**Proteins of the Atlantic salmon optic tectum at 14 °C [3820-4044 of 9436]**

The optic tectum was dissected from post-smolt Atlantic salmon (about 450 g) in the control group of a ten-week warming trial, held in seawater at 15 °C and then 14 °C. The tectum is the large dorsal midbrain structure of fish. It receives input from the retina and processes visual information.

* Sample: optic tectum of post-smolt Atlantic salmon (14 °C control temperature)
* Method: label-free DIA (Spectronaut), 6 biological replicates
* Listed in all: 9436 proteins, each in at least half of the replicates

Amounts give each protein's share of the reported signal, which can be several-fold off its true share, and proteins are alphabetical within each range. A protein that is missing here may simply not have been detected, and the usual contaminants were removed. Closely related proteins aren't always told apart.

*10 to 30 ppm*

| symbol | name |
| --- | --- |
| abcb7 | ATP-binding cassette sub-family B member 7, mitochondrial |
| afmid | Kynurenine formamidase |
| AGM1 | Phosphoacetylglucosamine mutase |
| ap3b1 | AP-3 complex subunit beta |
| arpin | Arpin |
| ATG3 | Ubiquitin-like-conjugating enzyme ATG3 |
| bag5 | BAG family molecular chaperone regulator 5 isoform X1 |
| BCS1 | Mitochondrial chaperone BCS1 |
| BDH2 | 3-hydroxybutyrate dehydrogenase type 2 |
| brsk1 | Serine/threonine-protein kinase BRSK1 |
| CC060 | NADH dehydrogenase [ubiquinone] 1 alpha subcomplex assembly factor 3 |
| ccd50 | Coiled-coil domain-containing protein 50 isoform X1 |
| ccd92 | Coiled-coil domain-containing protein 92 isoform X1 |
| cd99l2 | CD99 antigen-like protein 2 isoform X1 |
| cdh4 | Cadherin-4 isoform X1 |
| cisd1 | CDGSH iron-sulfur domain-containing protein 1 |
| cnot2 | CCR4-NOT transcription complex subunit 2 isoform X1 |
| COQ9 | Ubiquinone biosynthesis protein |
| cpne4 | Copine-4 isoform X1 |
| cssa06h16orf58 | RUS1 family protein C16orf58 homolog isoform X1 |
| dcps | m7GpppX diphosphatase |
| DHR11 | Dehydrogenase/reductase SDR family member 11 |
| dhrs7b | Dehydrogenase/reductase SDR family member 7B isoform X2 |
| DRG1 | Developmentally-regulated GTP-binding protein 1 |
| dut | Deoxyuridine 5'-triphosphate nucleotidohydrolase |
| EIF1B | Eukaryotic translation initiation factor 1 |
| elavl2 | ELAV-like protein |
| FACE1 | CAAX prenyl protease |
| FRIH | Ferritin |
| fundc2 | FUN14 domain-containing protein 2 |
| GLYG | Glycogenin-1 |
| grm8 | Metabotropic glutamate receptor 8 |
| hdhd2 | Haloacid dehalogenase-like hydrolase domain-containing protein 2 isoform X1 |
| hnrnpu | Heterogeneous nuclear ribonucleoprotein U isoform X1 |
| ift74 | Intraflagellar transport protein 74 homolog isoform X1 |
| ipo4 | Importin-4 |
| kif3a | Kinesin-like protein |
| LOC100194632 | Endothelial differentiation-related factor 1-1 |
| LOC100194670 | Aflatoxin B1 aldehyde reductase member 2 |
| LOC100286406 | Collagen alpha-1(I) chain |
| LOC100380784 | Basement membrane-specific heparan sulfate proteoglycan core protein isoform X1 |
| LOC100380866 | Histone-lysine N-trimethyltransferase SMYD5 |
| LOC106560658 | protein kinase C |
| LOC106560839 | Breast cancer anti-estrogen resistance protein 1-like isoform X1 |
| LOC106560845 | UPF0183 protein C16orf70 homolog isoform X1 |
| LOC106560900 | Beta-2-syntrophin-like |
| LOC106560901 | vesicle-fusing ATPase |
| LOC106561416 | Uridylate-specific endoribonuclease |
| LOC106561425 | Early endosome antigen 1-like isoform X1 |
| LOC106561658 | Probable 2-oxoglutarate dehydrogenase E1 component DHKTD1, mitochondrial |
| LOC106561783 | ATP-dependent Clp protease ATP-binding subunit clpX-like, mitochondrial isoform X1 |
| LOC106561944 | Lysosomal acid phosphatase-like isoform X1 |
| LOC106561981 | CKLF-like MARVEL transmembrane domain-containing protein 4 isoform X1 |
| LOC106562157 | IST1 homolog |
| LOC106562994 | seizure 6-like protein |
| LOC106563362 | Vasotocin-neurophysin VT 1 |
| LOC106563781 | Protein furry homolog |
| LOC106563898 | Exocyst complex component 6-like |
| LOC106564301 | Tuberin-like |
| LOC106564609 | 5-demethoxyubiquinone hydroxylase, mitochondrial |
| LOC106565798 | Cadherin-4-like isoform X1 |
| LOC106566109 | Tubulin beta chain |
| LOC106566441 | Syntenin-1-like |
| LOC106566673 | Dystroglycan 1 |
| LOC106566714 | adenylate cyclase |
| LOC106567261 | F-box only protein 6-like isoform X1 |
| LOC106567724 | Tenascin-like isoform X1 |
| LOC106567957 | Coxsackievirus and adenovirus receptor homolog |
| LOC106568136 | Serine/threonine-protein phosphatase |
| LOC106568674 | Acetyl-CoA carboxylase kinase |
| LOC106569155 | Dual specificity protein phosphatase 22-B-like |
| LOC106569249 | XK-related protein |
| LOC106569347 | ATP-binding cassette sub-family B member 8, mitochondrial-like |
| LOC106569526 | Protein unc-13 homolog A-like isoform X1 |
| LOC106569535 | Dual specificity mitogen-activated protein kinase kinase 2-like |
| LOC106569631 | Kinesin-like protein |
| LOC106569659 | Microtubule-associated protein 6 homolog |
| LOC106569799 | WD repeat-containing protein 48 |
| LOC106570035 | Transcription factor AP-2-epsilon-like isoform X1 |
| LOC106570084 | DnaJ homolog subfamily C member 8-like |
| LOC106570325 | Uncharacterized protein LOC106570325 |
| LOC106571163 | Glutamate receptor |
| LOC106571617 | FGFR1 oncogene partner-like isoform X1 |
| LOC106572020 | ATPase family AAA domain-containing protein 3-like |
| LOC106572108 | Dolichol-phosphate mannosyltransferase subunit 1 |
| LOC106572237 | receptor protein-tyrosine kinase |
| LOC106572241 | Protein RCC2 homolog |
| LOC106572871 | AMP deaminase 2-like |
| LOC106572915 | Transcription elongation factor |
| LOC106573827 | Myeloid-derived growth factor-like |
| LOC106574355 | Protein NLRC3-like |
| LOC106574701 | Formin-like protein 2 |
| LOC106574835 | Uncharacterized protein LOC106574835 |
| LOC106575157 | Protein TANC1-like isoform X1 |
| LOC106575289 | Neuronal membrane glycoprotein M6-b-like isoform X1 |
| LOC106575567 | Tensin-like isoform X1 |
| LOC106576009 | Multidrug resistance protein 1-like |
| LOC106577069 | Phytanoyl-CoA hydroxylase-interacting protein-like isoform X1 |
| LOC106577224 | Neurofilament heavy polypeptide-like |
| LOC106577511 | Apolipoprotein C-I-like |
| LOC106577570 | Regulator of G-protein signaling 12-like |
| LOC106577698 | Neuroligin-1-like |
| LOC106578255 | H1 histone family member 0 like protein |
| LOC106578800 | Calpain-2 catalytic subunit-like |
| LOC106578837 | CB1 cannabinoid receptor-interacting protein 1 |
| LOC106579180 | Leucine-rich repeat-containing protein 4B-like |
| LOC106579239 | SH3 and multiple ankyrin repeat domains protein 1-like isoform X1 |
| LOC106579417 | t-SNARE domain-containing protein 1-like |
| LOC106579743 | Double-stranded RNA-binding protein Staufen homolog 2-like |
| LOC106579949 | Citron Rho-interacting kinase-like isoform X1 |
| LOC106580180 | Transmembrane emp24 domain-containing protein 7-like |
| LOC106580677 | NADPH--cytochrome P450 reductase |
| LOC106580774 | Tubulin-specific chaperone cofactor E-like protein isoform X1 |
| LOC106581123 | SH3 domain-binding glutamic acid-rich protein-like isoform X1 |
| LOC106581356 | Calcium-binding protein 39 |
| LOC106581974 | Lysosome-associated membrane glycoprotein 1-like |
| LOC106582073 | Phospholipase A1 member A-like isoform X1 |
| LOC106582298 | Ankyrin repeat and MYND domain-containing protein 2-like |
| LOC106582845 | Contactin-4-like isoform X1 |
| LOC106582866 | CaM kinase-like vesicle-associated protein |
| LOC106583020 | protein-tyrosine-phosphatase |
| LOC106583497 | ADP-ribosylation factor-like protein 8A |
| LOC106583750 | RNA-binding protein 15B |
| LOC106584403 | Hepatoma-derived growth factor-related protein 2-like |
| LOC106584836 | Immunoglobulin superfamily containing leucine-rich repeat protein 2-like |
| LOC106585048 | Septin |
| LOC106585982 | Iron-sulfur cluster assembly 1 homolog, mitochondrial-like |
| LOC106586249 | Alkylglycerone-phosphate synthase |
| LOC106586306 | Transmembrane protein 163 |
| LOC106586321 | Kinesin-like protein |
| LOC106586488 | GDP-Man:Man(3)GlcNAc(2)-PP-Dol alpha-1,2-mannosyltransferase |
| LOC106586757 | non-specific serine/threonine protein kinase |
| LOC106586961 | X-ray repair cross-complementing protein 5 |
| LOC106587074 | Oxidoreductase HTATIP2-like |
| LOC106587191 | Ubiquitin carboxyl-terminal hydrolase 47 |
| LOC106587268 | B-cadherin-like |
| LOC106587553 | Tyrosine-protein kinase |
| LOC106588160 | 26S proteasome non-ATPase regulatory subunit 4 |
| LOC106588800 | Hyccin-like isoform X1 |
| LOC106589130 | Protein LYRIC-like isoform X1 |
| LOC106589688 | Adenylosuccinate synthetase |
| LOC106589933 | Calcineurin subunit B type 1-like |
| LOC106590188 | Leucine zipper transcription factor-like protein 1 |
| LOC106590358 | Dynein heavy chain 5, axonemal-like |
| LOC106590570 | DnaJ homolog subfamily A member 3, mitochondrial-like isoform X1 |
| LOC106591638 | Mitochondrial import receptor subunit TOM70-like |
| LOC106592297 | G protein-coupled receptor kinase |
| LOC106592890 | Phospholysine phosphohistidine inorganic pyrophosphate phosphatase-like |
| LOC106593256 | Huntingtin-like |
| LOC106593939 | Formin-like protein 2 |
| LOC106594851 | Vacuolar protein-sorting-associated protein 36-like |
| LOC106595760 | Lethal(2) giant larvae protein homolog 1-like |
| LOC106597499 | Endoplasmic reticulum resident protein 44-like |
| LOC106599449 | ubiquitinyl hydrolase 1 |
| LOC106599563 | Serotransferrin-1-like |
| LOC106601009 | Disintegrin and metalloproteinase domain-containing protein 11-like isoform X1 |
| LOC106601056 | Contactin-associated protein 1-like |
| LOC106601508 | SH3 and multiple ankyrin repeat domains protein 1-like |
| LOC106601715 | ATP-dependent Clp protease proteolytic subunit |
| LOC106601960 | Rho GDP-dissociation inhibitor 2-like |
| LOC106602555 | ceramidase |
| LOC106602979 | Phosphofurin acidic cluster sorting protein 1-like isoform X1 |
| LOC106603251 | Protocadherin alpha-C2-like |
| LOC106603510 | Cytospin-B-like isoform X1 |
| LOC106603731 | TIP41-like protein |
| LOC106604166 | Protocadherin-11 X-linked-like isoform X1 |
| LOC106604189 | Protocadherin Fat 2-like |
| LOC106604193 | Ras GTPase-activating protein-binding protein 1-like |
| LOC106606187 | Oxidoreductase GLYR1 |
| LOC106606332 | Vesicular glutamate transporter 1-like |
| LOC106606575 | Baculoviral IAP repeat-containing protein 6-like isoform X1 |
| LOC106607171 | Hsc70-interacting protein-like isoform X1 |
| LOC106607215 | Intercellular adhesion molecule 2-like |
| LOC106607221 | Glucosidase 2 subunit beta |
| LOC106607700 | Heterogeneous nuclear ribonucleoprotein Q-like isoform X2 |
| LOC106607799 | Cation-independent mannose-6-phosphate receptor-like |
| LOC106608065 | Lysosome-associated membrane glycoprotein 5-like |
| LOC106608942 | Histidine N-acetyltransferase-like |
| LOC106609095 | Laminin subunit beta-1-like |
| LOC106609435 | UPF0577 protein KIAA1324-like |
| LOC106609565 | Ankyrin repeat and sterile alpha motif domain-containing protein 1B-like |
| LOC106609959 | peptidylprolyl isomerase |
| LOC106610266 | General vesicular transport factor p115-like isoform X1 |
| LOC106610489 | Catenin delta-1-like |
| LOC106610773 | Collagen alpha-1(XII) chain-like isoform X1 |
| LOC106611178 | Protein FAM177A1-like |
| LOC106611206 | Sec1 family domain-containing protein 1-like |
| LOC106612212 | BTB/POZ domain-containing protein KCTD12-like |
| LOC106612247 | Leucine-rich repeat-containing protein 59-like |
| LOC106612708 | Spectrin beta chain, non-erythrocytic 4-like isoform X1 |
| LOC106613010 | Phosphatidylinositol-binding clathrin assembly protein-like isoform X1 |
| LOC106613587 | Antithrombin-III-like |
| LOC106613719 | Phosphatidylinositol 4-phosphate 5-kinase type-1 gamma-like isoform X1 |
| lsm12 | Lsm12 homolog |
| mkrn2 | RING-type E3 ubiquitin transferase |
| MLRN | Myosin regulatory light chain 2, smooth muscle isoform |
| MOES | Moesin |
| MOL1A | Mps one binder kinase activator-like 1A |
| MTMR6 | phosphatidylinositol-3-phosphatase |
| mxra7 | Matrix-remodeling-associated protein 7 isoform X1 |
| nkiras1 | NF-kappa-B inhibitor-interacting Ras-like protein 1 |
| PAPS2 | Bifunctional 3-phosphoadenosine 5-phosphosulfate synthetase 2 |
| POB | ER membrane protein complex subunit 3 |
| PTA1 | Pleiotrophic factor-alpha-1 |
| ptpn5 | protein-tyrosine-phosphatase |
| RAB5C | Ras-related protein Rab-5C |
| RBBP4 | Histone-binding protein RBBP4 |
| RDH14 | Retinol dehydrogenase 14 |
| RED | Protein Red |
| RL3 | 60S ribosomal protein L3 |
| rpl3l | 60S ribosomal protein L3-like |
| rtn4ip1 | Reticulon-4-interacting protein 1, mitochondrial |
| sdk2 | Protein sidekick-2 isoform X1 |
| smdt1 | Essential MCU regulator, mitochondrial |
| SSRD | Translocon-associated protein subunit delta |
| stx16 | Syntaxin-16 isoform X1 |
| tdrkh | Tudor and KH domain-containing protein isoform X1 |
| tpd52l1 | Tumor protein D53 isoform X1 |
| TPPC2 | Trafficking protein particle complex subunit 2 |
| trim36 | RING-type E3 ubiquitin transferase |
| TUSC2 | Tumor suppressor candidate 2 |
| ULA1 | NEDD8-activating enzyme E1 regulatory subunit |
| V26BB | Vacuolar protein sorting-associated protein 26B-B |
| WDR61 | WD repeat-containing protein 61 |
| xpo7 | Exportin-7 isoform X1 |